Chlorocebus sabaeus HSD17B4 – Hydroxysteroid 17-beta dehydrogenase 4

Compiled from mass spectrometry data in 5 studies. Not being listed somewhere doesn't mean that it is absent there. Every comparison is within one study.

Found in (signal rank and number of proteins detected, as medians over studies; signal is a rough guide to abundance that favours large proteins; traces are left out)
* COS-7 cells [no. 1700 of 7900 (1 study)]
* Vero E6 cells (Chlorocebus sabaeus with Severe acute respiratory syndrome coronavirus 2) [no. 1400 of 4300 (4 studies, 330 to 2400)]
* Vero E6 cells [no. 2200 of 6100 (1 study)]